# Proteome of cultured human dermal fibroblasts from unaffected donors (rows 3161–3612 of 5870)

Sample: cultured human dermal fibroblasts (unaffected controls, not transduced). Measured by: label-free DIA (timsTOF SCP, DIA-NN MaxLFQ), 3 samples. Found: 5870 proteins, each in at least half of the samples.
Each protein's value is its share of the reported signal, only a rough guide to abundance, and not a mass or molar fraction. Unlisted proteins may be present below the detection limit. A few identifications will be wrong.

* PRKRA, Interferon-inducible double-stranded RNA-dependent protein kinase activator A  31 ppm
* TMEM205, Transmembrane protein 205  31 ppm
* ENDOG, Endonuclease G, mitochondrial  31 ppm
* ANKZF1, tRNA endonuclease ANKZF1  31 ppm
* LARP4B, La-related protein 4B  31 ppm
* VTA1, Vacuolar protein sorting-associated protein VTA1 homolog  31 ppm
* KPNA6, Importin subunit alpha-7  31 ppm
* CERT1, Ceramide transfer protein  31 ppm
* ARMC8, Armadillo repeat-containing protein 8  31 ppm
* SLC4A1AP, Kanadaptin  31 ppm
* IKBKG, NF-kappa-B essential modulator  31 ppm
* PMM2, Phosphomannomutase 2  31 ppm
* AP3S1, AP-3 complex subunit sigma-1  31 ppm
* UNC45A, Protein unc-45 homolog A  31 ppm
* CDK13, Cyclin-dependent kinase 13  31 ppm
* BRD3, Bromodomain-containing protein 3  31 ppm
* TSPAN14, Tetraspanin-14  31 ppm
* TEAD3, Transcriptional enhancer factor TEF-5  31 ppm
* DDA1, DET1- and DDB1-associated protein 1  31 ppm
* RNPEP, Aminopeptidase B  31 ppm
* LHPP, Phospholysine phosphohistidine inorganic pyrophosphate phosphatase  31 ppm
* HPCAL1, Hippocalcin-like protein 1  31 ppm
* STAT6, Signal transducer and activator of transcription 6  31 ppm
* AFG2A, ATPase family gene 2 protein homolog A  31 ppm
* RAD21, Double-strand-break repair protein rad21 homolog  31 ppm
* UBE3A, Ubiquitin-protein ligase E3A  31 ppm
* UBE2K, Ubiquitin-conjugating enzyme E2 K  31 ppm
* VPS26C, Vacuolar protein sorting-associated protein 26C  31 ppm
* BCKDHB, 2-oxoisovalerate dehydrogenase subunit beta, mitochondrial  31 ppm
* TMED1, Transmembrane emp24 domain-containing protein 1  31 ppm
* APOO, MICOS complex subunit MIC26  31 ppm
* USP19, Ubiquitin carboxyl-terminal hydrolase 19  31 ppm
* TRIM56, E3 ubiquitin-protein ligase TRIM56  31 ppm
* VRK1, Serine/threonine-protein kinase VRK1  31 ppm
* M6PR, Cation-dependent mannose-6-phosphate receptor  31 ppm
* EFL1, Elongation factor-like GTPase 1  31 ppm
* TBC1D5, TBC1 domain family member 5  31 ppm
* CPS1, Carbamoyl-phosphate synthase [ammonia], mitochondrial  31 ppm
* SLC35E1, Solute carrier family 35 member E1  31 ppm
* RAB22A, Ras-related protein Rab-22A  31 ppm
* LANCL1, Glutathione S-transferase LANCL1  31 ppm
* ALMS1, Centrosome-associated protein ALMS1  31 ppm
* EIF4E2, Eukaryotic translation initiation factor 4E type 2  31 ppm
* SAMD9, Sterile alpha motif domain-containing protein 9  31 ppm
* BCAT2, Branched-chain-amino-acid aminotransferase, mitochondrial  31 ppm
* ATP13A3, Polyamine-transporting ATPase 13A3  31 ppm
* RASAL2, Ras GTPase-activating protein nGAP  31 ppm
* RSL24D1, Probable ribosome biogenesis protein RLP24  31 ppm
* NDUFB1, NADH dehydrogenase [ubiquinone] 1 beta subcomplex subunit 1  31 ppm
* ANKIB1, Ankyrin repeat and IBR domain-containing protein 1  31 ppm
* SCRIB, Protein scribble homolog  31 ppm
* SLC7A5, Large neutral amino acids transporter small subunit 1  31 ppm
* PPP2R5E, Serine/threonine-protein phosphatase 2A 56 kDa regulatory subunit epsilon isoform  31 ppm
* SFRP1, Secreted frizzled-related protein 1  31 ppm
* PUS1, Pseudouridylate synthase 1 homolog  31 ppm
* CWF19L1, CWF19-like protein 1  31 ppm
* MAP1LC3A, Microtubule-associated protein 1 light chain 3 alpha  30 ppm
* DNAJB4, DnaJ homolog subfamily B member 4  30 ppm
* ATRX, Transcriptional regulator ATRX  30 ppm
* RRM2B, Ribonucleoside-diphosphate reductase subunit M2 B  30 ppm
* PHC2, Polyhomeotic-like protein 2  30 ppm
* BET1L, BET1-like protein  30 ppm
* RINT1, RAD50-interacting protein 1  30 ppm
* BAIAP2L1, BAR/IMD domain-containing adapter protein 2-like 1  30 ppm
* KANK1, KN motif and ankyrin repeat domain-containing protein 1  30 ppm
* PPP4R2, Serine/threonine-protein phosphatase 4 regulatory subunit 2  30 ppm
* ALPK2, Alpha-protein kinase 2  30 ppm
* PDCL3, Phosducin-like protein 3  30 ppm
* GTF3C5, General transcription factor 3C polypeptide 5  30 ppm
* CERS2, Ceramide synthase 2  30 ppm
* STX3, Syntaxin-3  30 ppm
* NOP53, Ribosome biogenesis protein NOP53  30 ppm
* ARMT1, Damage-control phosphatase ARMT1  30 ppm
* CLEC2B, C-type lectin domain family 2 member B  30 ppm
* ZNF346, Zinc finger protein 346  30 ppm
* RNF40, E3 ubiquitin-protein ligase BRE1B  30 ppm
* MCM7, DNA replication licensing factor MCM7  30 ppm
* USP47, Ubiquitin carboxyl-terminal hydrolase 47  30 ppm
* DHRSX, Polyprenol dehydrogenase  30 ppm
* MRPL46, Large ribosomal subunit protein mL46  30 ppm
* ATG5, Autophagy protein 5  30 ppm
* DIPK1A, Divergent protein kinase domain 1A  30 ppm
* NT5C3A, Cytosolic 5'-nucleotidase 3A  30 ppm
* RACGAP1, Rac GTPase-activating protein 1  30 ppm
* SMARCC1, SWI/SNF complex subunit SMARCC1  30 ppm
* SBSN, Suprabasin  30 ppm
* CBX1, Chromobox protein homolog 1  30 ppm
* BAIAP2, BAR/IMD domain-containing adapter protein 2  30 ppm
* RING1, E3 ubiquitin-protein ligase RING1  30 ppm
* DAPK3, Death-associated protein kinase 3  30 ppm
* INTS14, Integrator complex subunit 14  30 ppm
* PEF1, Peflin  30 ppm
* COMMD9, COMM domain-containing protein 9  30 ppm
* TCEAL4, Transcription elongation factor A protein-like 4  30 ppm
* NUP37, Nucleoporin Nup37  30 ppm
* MRPS33, Small ribosomal subunit protein mS33  30 ppm
* CNOT1, CCR4-NOT transcription complex subunit 1  30 ppm
* CPD, Carboxypeptidase D  29 ppm
* HS1BP3, HCLS1-binding protein 3  29 ppm
* DDX52, Probable ATP-dependent RNA helicase DDX52  29 ppm
* FAM210A, Protein FAM210A  29 ppm
* MRRF, Ribosome-recycling factor, mitochondrial  29 ppm
* CNOT10, CCR4-NOT transcription complex subunit 10  29 ppm
* UAP1L1, UDP-N-acetylhexosamine pyrophosphorylase-like protein 1  29 ppm
* SYNJ2BP, Synaptojanin-2-binding protein  29 ppm
* CTNNBL1, Beta-catenin-like protein 1  29 ppm
* IDI1, Isopentenyl-diphosphate Delta-isomerase 1  29 ppm
* NAV1, Neuron navigator 1  29 ppm
* PLCB4, 1-phosphatidylinositol 4,5-bisphosphate phosphodiesterase beta-4  29 ppm
* MPI, Mannose-6-phosphate isomerase  29 ppm
* SACS, Sacsin  29 ppm
* UTP4, U3 small nucleolar RNA-associated protein 4 homolog  29 ppm
* HARS2, Histidine--tRNA ligase, mitochondrial  29 ppm
* ATP8B2, Phospholipid-transporting ATPase ID  29 ppm
* DCUN1D1, DCN1-like protein 1  29 ppm
* ELMO2, Engulfment and cell motility protein 2  29 ppm
* ZC3H15, Zinc finger CCCH domain-containing protein 15  29 ppm
* OSGEP, tRNA N6-adenosine threonylcarbamoyltransferase  29 ppm
* RER1, Protein RER1  29 ppm
* MRPS21, Small ribosomal subunit protein bS21m  29 ppm
* KIAA1549L, UPF0606 protein KIAA1549L  29 ppm
* NADK2, NAD kinase 2, mitochondrial  29 ppm
* CALHM5, Calcium homeostasis modulator protein 5  29 ppm
* TMCO1, Calcium load-activated calcium channel  29 ppm
* PSMD10, 26S proteasome non-ATPase regulatory subunit 10  29 ppm
* PTPRA, Receptor-type tyrosine-protein phosphatase alpha  29 ppm
* PCCB, Propionyl-CoA carboxylase beta chain, mitochondrial  29 ppm
* VKORC1L1, Vitamin K epoxide reductase complex subunit 1-like protein 1  29 ppm
* SPON1, Spondin-1  29 ppm
* PPP1R13L, RelA-associated inhibitor  29 ppm
* PFKFB3, 6-phosphofructo-2-kinase/fructose-2,6-bisphosphatase 3  29 ppm
* TRMT112, Multifunctional methyltransferase subunit TRM112-like protein  29 ppm
* ABLIM3, Actin-binding LIM protein 3  29 ppm
* C2CD2, C2 domain-containing protein 2  29 ppm
* BRD4, Bromodomain-containing protein 4  29 ppm
* NELFE, Negative elongation factor E  29 ppm
* UXS1, UDP-glucuronic acid decarboxylase 1  29 ppm
* TRMT10C, tRNA methyltransferase 10 homolog C  29 ppm
* MAIP1, m-AAA protease-interacting protein 1, mitochondrial  29 ppm
* PRKD1, Serine/threonine-protein kinase D1  29 ppm
* ARPIN, Arpin  29 ppm
* SMPD4, Sphingomyelin phosphodiesterase 4  29 ppm
* UQCC2, Ubiquinol-cytochrome c reductase complex assembly factor 2  29 ppm
* RNF114, E3 ubiquitin-protein ligase RNF114  29 ppm
* FLG2, Filaggrin-2  29 ppm
* FNBP1L, Formin-binding protein 1-like  29 ppm
* VPS37A, Vacuolar protein sorting-associated protein 37A  29 ppm
* GLIPR1, Glioma pathogenesis-related protein 1  29 ppm
* JPH2, Junctophilin-2  29 ppm
* SDF2L1, Stromal cell-derived factor 2-like protein 1  29 ppm
* UMPS, Uridine 5'-monophosphate synthase  29 ppm
* VIPAS39, Spermatogenesis-defective protein 39 homolog  29 ppm
* ACOT2, Acyl-coenzyme A thioesterase 2, mitochondrial  29 ppm
* DCAF8, DDB1- and CUL4-associated factor 8  28 ppm
* ZC3H7B, Zinc finger CCCH domain-containing protein 7B  28 ppm
* UBE2R2, Ubiquitin-conjugating enzyme E2 R2  28 ppm
* PPP2R2A, Serine/threonine-protein phosphatase 2A 55 kDa regulatory subunit B alpha isoform  28 ppm
* CDK4, Cyclin-dependent kinase 4  28 ppm
* SUGP1, SURP and G-patch domain-containing protein 1  28 ppm
* TSC1, Hamartin  28 ppm
* RBFOX2, RNA binding protein fox-1 homolog 2  28 ppm
* PPIP5K2, Inositol hexakisphosphate and diphosphoinositol-pentakisphosphate kinase 2  28 ppm
* MPHOSPH8, M-phase phosphoprotein 8  28 ppm
* AATF, Protein AATF  28 ppm
* SAMD4B, Protein Smaug homolog 2  28 ppm
* UFC1, Ubiquitin-fold modifier-conjugating enzyme 1  28 ppm
* MACO1, Macoilin  28 ppm
* CISD1, CDGSH iron-sulfur domain-containing protein 1  28 ppm
* MCCC2, Methylcrotonoyl-CoA carboxylase beta chain, mitochondrial  28 ppm
* PRKCI, Protein kinase C iota type  28 ppm
* THOC6, THO complex subunit 6  28 ppm
* PPP4C, Serine/threonine-protein phosphatase 4 catalytic subunit  28 ppm
* POGZ, Pogo transposable element with ZNF domain  28 ppm
* PLEKHM2, Pleckstrin homology domain-containing family M member 2  28 ppm
* POLDIP2, Polymerase delta-interacting protein 2  28 ppm
* C1GALT1C1, C1GALT1-specific chaperone 1  28 ppm
* GRSF1, G-rich sequence factor 1  28 ppm
* DCTN5, Dynactin subunit 5  28 ppm
* FDFT1, Squalene synthase  28 ppm
* PDRG1, p53 and DNA damage-regulated protein 1  28 ppm
* CASP6, Caspase-6  28 ppm
* RFX5, DNA-binding protein RFX5  28 ppm
* UCHL5, Ubiquitin carboxyl-terminal hydrolase isozyme L5  28 ppm
* HLA-H, Putative HLA class I histocompatibility antigen, alpha chain H  28 ppm
* MRPL2, Large ribosomal subunit protein uL2m  28 ppm
* STX17, Syntaxin-17  28 ppm
* ZC3HAV1L, Zinc finger CCCH-type antiviral protein 1-like  28 ppm
* ASCC3, Activating signal cointegrator 1 complex subunit 3  28 ppm
* CANT1, Soluble calcium-activated nucleotidase 1  28 ppm
* POLR2E, DNA-directed RNA polymerases I, II, and III subunit RPABC1  28 ppm
* BRD8, Bromodomain-containing protein 8  28 ppm
* AFF4, AF4/FMR2 family member 4  28 ppm
* MMAA, Methylmalonic aciduria type A protein, mitochondrial  28 ppm
* TSC2, Tuberin  28 ppm
* HSPA12A, Heat shock 70 kDa protein 12A  28 ppm
* TBC1D24, TBC1 domain family member 24  28 ppm
* APPL1, DCC-interacting protein 13-alpha  28 ppm
* MRPL10, Large ribosomal subunit protein uL10m  28 ppm
* IGBP1, Immunoglobulin-binding protein 1  28 ppm
* OXA1L, Mitochondrial inner membrane protein OXA1L  28 ppm
* SMN1, Survival motor neuron protein  28 ppm
* INPP1, Inositol polyphosphate 1-phosphatase  28 ppm
* MRPS6, Small ribosomal subunit protein bS6m  28 ppm
* WNT5B, Protein Wnt-5b  28 ppm
* IGFBP4, Insulin-like growth factor-binding protein 4  28 ppm
* RUFY2, RUN and FYVE domain-containing protein 2  28 ppm
* KIF13A, Kinesin-like protein KIF13A  28 ppm
* DFFA, DNA fragmentation factor subunit alpha  28 ppm
* ZMAT3, Zinc finger matrin-type protein 3  28 ppm
* UBLCP1, Ubiquitin-like domain-containing CTD phosphatase 1  28 ppm
* ARHGEF10, Rho guanine nucleotide exchange factor 10  28 ppm
* BLVRB, Flavin reductase (NADPH)  28 ppm
* BOD1, Biorientation of chromosomes in cell division protein 1  27 ppm
* TEX2, Testis-expressed protein 2  27 ppm
* CEP97, Centrosomal protein of 97 kDa  27 ppm
* SNF8, Vacuolar-sorting protein SNF8  27 ppm
* HNRNPH2, Heterogeneous nuclear ribonucleoprotein H2  27 ppm
* PPIE, Peptidyl-prolyl cis-trans isomerase E  27 ppm
* COL4A1, Collagen alpha-1(IV) chain  27 ppm
* PCDHGB5, Protocadherin gamma-B5  27 ppm
* GRAMD1A, Protein Aster-A  27 ppm
* FMNL3, Formin-like protein 3  27 ppm
* HEG1, Protein HEG homolog 1  27 ppm
* PITPNA, Phosphatidylinositol transfer protein alpha isoform  27 ppm
* MRPL47, Large ribosomal subunit protein uL29m  27 ppm
* SERPINB3, Serpin B3  27 ppm
* CDC27, Cell division cycle protein 27 homolog  27 ppm
* TNPO3, Transportin-3  27 ppm
* POLR1G, DNA-directed RNA polymerase I subunit RPA34  27 ppm
* SUDS3, Sin3 histone deacetylase corepressor complex component SDS3  27 ppm
* P2RX4, P2X purinoceptor 4  27 ppm
* DTYMK, Thymidylate kinase  27 ppm
* GMFB, Glia maturation factor beta  27 ppm
* NOL10, Nucleolar protein 10  27 ppm
* XAB2, Pre-mRNA-splicing factor SYF1  27 ppm
* COG3, Conserved oligomeric Golgi complex subunit 3  27 ppm
* WDR26, WD repeat-containing protein 26  27 ppm
* JMJD6, Bifunctional arginine demethylase and lysyl-hydroxylase JMJD6  27 ppm
* COL2A1, Collagen alpha-1(II) chain  27 ppm
* MCM5, DNA replication licensing factor MCM5  27 ppm
* LGALS3BP, Galectin-3-binding protein  27 ppm
* SH3PXD2B, SH3 and PX domain-containing protein 2B  27 ppm
* RPP40, Ribonuclease P protein subunit p40  27 ppm
* TRIM38, E3 ubiquitin-protein ligase TRIM38  27 ppm
* SCAMP2, Secretory carrier-associated membrane protein 2  27 ppm
* ADSL, Adenylosuccinate lyase  27 ppm
* KIF2A, Kinesin-like protein KIF2A  27 ppm
* LEO1, RNA polymerase-associated protein LEO1  27 ppm
* PPP1R2, Protein phosphatase inhibitor 2  27 ppm
* PELP1, Proline-, glutamic acid- and leucine-rich protein 1  27 ppm
* KXD1, KxDL motif-containing protein 1  27 ppm
* LYRM4, LYR motif-containing protein 4  27 ppm
* SLC39A6, Zinc transporter ZIP6  27 ppm
* RBM42, RNA-binding protein 42  27 ppm
* SRGAP1, SLIT-ROBO Rho GTPase-activating protein 1  27 ppm
* YARS2, Tyrosine--tRNA ligase, mitochondrial  27 ppm
* GALNT1, Polypeptide N-acetylgalactosaminyltransferase 1  27 ppm
* CLIC3, Chloride intracellular channel protein 3  27 ppm
* SLC38A10, Solute carrier family 38 member 10  27 ppm
* SCAF8, SR-related and CTD-associated factor 8  27 ppm
* WDR13, WD repeat-containing protein 13  27 ppm
* VMP1, Vacuole membrane protein 1  27 ppm
* FHIP2A, FHF complex subunit HOOK interacting protein 2A  27 ppm
* JAGN1, Protein jagunal homolog 1  27 ppm
* TMCO3, Transmembrane and coiled-coil domain-containing protein 3  27 ppm
* FGFR1, Fibroblast growth factor receptor 1  27 ppm
* VCPIP1, Deubiquitinating protein VCPIP1  27 ppm
* CHMP1B, Charged multivesicular body protein 1b  27 ppm
* RBM33, RNA-binding protein 33  27 ppm
* GMPPA, Mannose-1-phosphate guanylyltransferase regulatory subunit alpha  27 ppm
* ASCC2, Activating signal cointegrator 1 complex subunit 2  27 ppm
* PTP4A1, Protein tyrosine phosphatase type IVA 1  27 ppm
* MFN1, Mitofusin-1  27 ppm
* WASF3, Actin-binding protein WASF3  27 ppm
* TKFC, Triokinase/FMN cyclase  27 ppm
* TAB1, TGF-beta-activated kinase 1 and MAP3K7-binding protein 1  26 ppm
* SNX29, Sorting nexin-29  26 ppm
* TOMM6, Mitochondrial import receptor subunit TOM6 homolog  26 ppm
* KIF1C, Kinesin-like protein KIF1C  26 ppm
* DMD, Dystrophin  26 ppm
* RHOT1, Mitochondrial Rho GTPase 1  26 ppm
* NOP14, Nucleolar protein 14  26 ppm
* FAM177A1, Protein FAM177A1  26 ppm
* CTCF, Transcriptional repressor CTCF  26 ppm
* FCHO2, F-BAR domain only protein 2  26 ppm
* STIM2, Stromal interaction molecule 2  26 ppm
* PRRC2B, Protein PRRC2B  26 ppm
* EXOG, Nuclease EXOG, mitochondrial  26 ppm
* CYP1B1, Cytochrome P450 1B1  26 ppm
* POLR2I, DNA-directed RNA polymerase II subunit RPB9  26 ppm
* YY1, Transcriptional repressor protein YY1  26 ppm
* LZIC, Protein LZIC  26 ppm
* RFLNA, Refilin-A  26 ppm
* TRPV4, Transient receptor potential cation channel subfamily V member 4  26 ppm
* TWIST2, Twist-related protein 2  26 ppm
* DLG5, Disks large homolog 5  26 ppm
* PPIL3, Peptidyl-prolyl cis-trans isomerase-like 3  26 ppm
* HSF1, Heat shock factor protein 1  26 ppm
* VPS39, Vam6/Vps39-like protein  26 ppm
* ATPAF1, ATP synthase mitochondrial F1 complex assembly factor 1  26 ppm
* ABCB6, ATP-binding cassette sub-family B member 6  26 ppm
* FHOD1, FH1/FH2 domain-containing protein 1  26 ppm
* AGO1, Protein argonaute-1  26 ppm
* ARHGEF1, Rho guanine nucleotide exchange factor 1  26 ppm
* MICOS10, MICOS complex subunit MIC10  26 ppm
* TRAF3, TNF receptor-associated factor 3  26 ppm
* EXOSC3, Exosome complex component RRP40  26 ppm
* MFAP1, Microfibrillar-associated protein 1  26 ppm
* BTN2A1, Butyrophilin subfamily 2 member A1  26 ppm
* TRIM32, E3 ubiquitin-protein ligase TRIM32  26 ppm
* RBM5, RNA-binding protein 5  26 ppm
* ANAPC5, Anaphase-promoting complex subunit 5  26 ppm
* PPP6C, Serine/threonine-protein phosphatase 6 catalytic subunit  26 ppm
* CPM, Carboxypeptidase M  26 ppm
* ARAP1, Arf-GAP with Rho-GAP domain, ANK repeat and PH domain-containing protein 1  26 ppm
* C11orf68, UPF0696 protein C11orf68  26 ppm
* ABCC4, ATP-binding cassette sub-family C member 4  26 ppm
* GPAM, Glycerol-3-phosphate acyltransferase 1, mitochondrial  26 ppm
* KRI1, Protein KRI1 homolog  26 ppm
* BNIP3L, BCL2/adenovirus E1B 19 kDa protein-interacting protein 3-like  26 ppm
* CAMLG, Guided entry of tail-anchored proteins factor CAMLG  26 ppm
* CAB39, Calcium-binding protein 39  26 ppm
* EXOSC5, Exosome complex component RRP46  26 ppm
* ZNFX1, NFX1-type zinc finger-containing protein 1  26 ppm
* TBC1D20, TBC1 domain family member 20  26 ppm
* NHERF1, Na(+)/H(+) exchange regulatory cofactor NHE-RF1  26 ppm
* MAN1A1, Mannosyl-oligosaccharide 1,2-alpha-mannosidase IA  26 ppm
* LTBR, Tumor necrosis factor receptor superfamily member 3  26 ppm
* EXD2, Exonuclease 3'-5' domain-containing protein 2  26 ppm
* RBM45, RNA-binding protein 45  26 ppm
* RBM19, Probable RNA-binding protein 19  26 ppm
* DPY19L3, Protein C-mannosyl-transferase DPY19L3  26 ppm
* GALNS, N-acetylgalactosamine-6-sulfatase  26 ppm
* DCAF13, DDB1- and CUL4-associated factor 13  26 ppm
* PTPRK, Receptor-type tyrosine-protein phosphatase kappa  26 ppm
* RBM10, RNA-binding protein 10  26 ppm
* EXOC8, Exocyst complex component 8  26 ppm
* ARFGAP2, ADP-ribosylation factor GTPase-activating protein 2  26 ppm
* WDR44, WD repeat-containing protein 44  26 ppm
* ACP1, Low molecular weight phosphotyrosine protein phosphatase  26 ppm
* SEC24B, Protein transport protein Sec24B  26 ppm
* BLOC1S2, Biogenesis of lysosome-related organelles complex 1 subunit 2  26 ppm
* TBC1D10A, TBC1 domain family member 10A  26 ppm
* HECTD1, E3 ubiquitin-protein ligase HECTD1  26 ppm
* PPIL1, Peptidyl-prolyl cis-trans isomerase-like 1  26 ppm
* TBC1D13, TBC1 domain family member 13  26 ppm
* STAT2, Signal transducer and activator of transcription 2  26 ppm
* PCCA, Propionyl-CoA carboxylase alpha chain, mitochondrial  26 ppm
* XRCC1, DNA repair protein XRCC1  26 ppm
* PPP6R3, Serine/threonine-protein phosphatase 6 regulatory subunit 3  26 ppm
* SELENON, Selenoprotein N  26 ppm
* AP4S1, AP-4 complex subunit sigma-1  26 ppm
* GTF2H3, General transcription factor IIH subunit 3  26 ppm
* SIAE, Sialate O-acetylesterase  26 ppm
* MARCHF5, E3 ubiquitin-protein ligase MARCHF5  26 ppm
* XRN1, 5'-3' exoribonuclease 1  26 ppm
* UBFD1, Ubiquitin domain-containing protein UBFD1  26 ppm
* WDR77, Methylosome protein WDR77  26 ppm
* PAXBP1, PAX3- and PAX7-binding protein 1  26 ppm
* TRAPPC1, Trafficking protein particle complex subunit 1  26 ppm
* ZC3H7A, Zinc finger CCCH domain-containing protein 7A  25 ppm
* UBE4B, Ubiquitin conjugation factor E4 B  25 ppm
* BCKDK, Branched-chain alpha-ketoacid dehydrogenase kinase  25 ppm
* ARMC10, Armadillo repeat-containing protein 10  25 ppm
* SMIM11, Small integral membrane protein 11  25 ppm
* CSK, Tyrosine-protein kinase CSK  25 ppm
* TRIM33, E3 ubiquitin-protein ligase TRIM33  25 ppm
* ATG101, Autophagy-related protein 101  25 ppm
* ATG7, Ubiquitin-like modifier-activating enzyme ATG7  25 ppm
* UBE3C, Ubiquitin-protein ligase E3C  25 ppm
* RANBP6, Ran-binding protein 6  25 ppm
* TOR2A, Torsin-2A  25 ppm
* PARD3B, Partitioning defective 3 homolog B  25 ppm
* RXRB, Retinoic acid receptor RXR-beta  25 ppm
* EPG5, Ectopic P granules protein 5 homolog  25 ppm
* QPRT, Nicotinate-nucleotide pyrophosphorylase [carboxylating]  25 ppm
* ELAC2, Zinc phosphodiesterase ELAC protein 2  25 ppm
* QSOX1, Sulfhydryl oxidase 1  25 ppm
* WDR43, WD repeat-containing protein 43  25 ppm
* PHF10, PHD finger protein 10  25 ppm
* DCPS, m7GpppX diphosphatase  25 ppm
* MRPL53, Large ribosomal subunit protein mL53  25 ppm
* MRPL50, Large ribosomal subunit protein mL50  25 ppm
* NIF3L1, NIF3-like protein 1  25 ppm
* MPDZ, Multiple PDZ domain protein  25 ppm
* DAXX, Death domain-associated protein 6  25 ppm
* FOXO3, Forkhead box protein O3  25 ppm
* RARS2, Probable arginine--tRNA ligase, mitochondrial  25 ppm
* MTRES1, Mitochondrial transcription rescue factor 1  25 ppm
* PCDHGC3, Protocadherin gamma-C3  25 ppm
* ISG15, Ubiquitin-like protein ISG15  25 ppm
* PTPRG, Receptor-type tyrosine-protein phosphatase gamma  25 ppm
* SMARCA1, SWI/SNF-related matrix-associated actin-dependent regulator of chromatin subfamily A member 1  25 ppm
* KIF1B, Kinesin-like protein KIF1B  25 ppm
* SMTN, Smoothelin  25 ppm
* ERGIC2, Endoplasmic reticulum-Golgi intermediate compartment protein 2  25 ppm
* POLR1A, DNA-directed RNA polymerase I subunit RPA1  25 ppm
* PKP4, Plakophilin-4  25 ppm
* CDK17, Cyclin-dependent kinase 17  25 ppm
* RNF20, E3 ubiquitin-protein ligase BRE1A  25 ppm
* SLC39A10, Zinc transporter ZIP10  25 ppm
* PRPSAP2, Phosphoribosyl pyrophosphate synthase-associated protein 2  25 ppm
* KYAT3, Kynurenine--oxoglutarate transaminase 3  25 ppm
* ARHGAP35, Rho GTPase-activating protein 35  25 ppm
* ZNF800, Zinc finger protein 800  25 ppm
* GNG10, Guanine nucleotide-binding protein G(I)/G(S)/G(O) subunit gamma-10  25 ppm
* NUB1, NEDD8 ultimate buster 1  25 ppm
* TMEM106B, Transmembrane protein 106B  25 ppm
* TERF2IP, Telomeric repeat-binding factor 2-interacting protein 1  25 ppm
* ZNF330, Zinc finger protein 330  25 ppm
* NOL6, Nucleolar protein 6  25 ppm
* TAOK1, Serine/threonine-protein kinase TAO1  25 ppm
* MMGT1, ER membrane protein complex subunit 5  25 ppm
* YTHDC1, YTH domain-containing protein 1  25 ppm
* TANC1, Protein TANC1  25 ppm
* CES2, Cocaine esterase  25 ppm
* RBMS3, RNA-binding motif, single-stranded-interacting protein 3  25 ppm
* TRAPPC6B, Trafficking protein particle complex subunit 6B  25 ppm
* USP16, Ubiquitin carboxyl-terminal hydrolase 16  25 ppm
* ENY2, Transcription and mRNA export factor ENY2  25 ppm
* PKN2, Serine/threonine-protein kinase N2  25 ppm
* PIK3C3, Phosphatidylinositol 3-kinase catalytic subunit type 3  25 ppm
* ZNF148, Zinc finger protein 148  25 ppm
* ECHDC1, Ethylmalonyl-CoA decarboxylase  25 ppm
* SYNJ2, Synaptojanin-2  25 ppm
* YIPF3, Protein YIPF3  25 ppm
* RPS28, Small ribosomal subunit protein eS28  25 ppm
* SARS2, Serine--tRNA ligase, mitochondrial  25 ppm
* CAD, Multifunctional protein CAD  25 ppm
* RGPD5, RANBP2-like and GRIP domain-containing protein 5/6  25 ppm
* GPC6, Glypican-6  25 ppm
* PHAX, Phosphorylated adapter RNA export protein  25 ppm
* HLA-E, HLA class I histocompatibility antigen, alpha chain E  25 ppm
* SLC7A1, High affinity cationic amino acid transporter 1  25 ppm
* DGLUCY, D-glutamate cyclase, mitochondrial  25 ppm
* FXN, Frataxin, mitochondrial  25 ppm
* NID1, Nidogen-1  24 ppm
* PPP2R5C, Serine/threonine-protein phosphatase 2A 56 kDa regulatory subunit gamma isoform  24 ppm
* KRT6B, Keratin, type II cytoskeletal 6B  24 ppm
* ACADS, Short-chain specific acyl-CoA dehydrogenase, mitochondrial  24 ppm
* NFYB, Nuclear transcription factor Y subunit beta  24 ppm
* CROT, Peroxisomal carnitine O-octanoyltransferase  24 ppm
* GGA3, ADP-ribosylation factor-binding protein GGA3  24 ppm
* EPHB4, Ephrin type-B receptor 4  24 ppm
* EXOSC9, Exosome complex component RRP45  24 ppm
* ARID1B, AT-rich interactive domain-containing protein 1B  24 ppm
* TRPS1, Zinc finger transcription factor Trps1  24 ppm
* PTX3, Pentraxin-related protein PTX3  24 ppm
* FN3KRP, Ketosamine-3-kinase  24 ppm
* USP34, Ubiquitin carboxyl-terminal hydrolase 34  24 ppm
* NQO2, Ribosyldihydronicotinamide dehydrogenase [quinone]  24 ppm
* GOLPH3L, Golgi phosphoprotein 3-like  24 ppm